**fto, Alpha-ketoglutarate-dependent dioxygenase FTO in Danio rerio [A0A8M1PZX3]**

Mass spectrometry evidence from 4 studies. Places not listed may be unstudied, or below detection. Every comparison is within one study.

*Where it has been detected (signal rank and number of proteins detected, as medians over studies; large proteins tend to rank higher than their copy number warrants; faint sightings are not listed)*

- ventricle; #1600 of 5000 (1 study)
- atrium; #1800 of 5300 (1 study)
- liver; #2700 of 5200 (1 study)
- larva; #3700 of 6000 (1 study)

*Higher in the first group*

- zebrafish PAC2 embryonic cell line cultured cells; day 28 (late stationary phase) vs day 4 (early exponential phase): 6.3× (n=3)
- zebrafish PAC2 embryonic cell line cultured cells; day 18 (early stationary phase) vs day 7 (mid-exponential phase): 3.9× (n=3)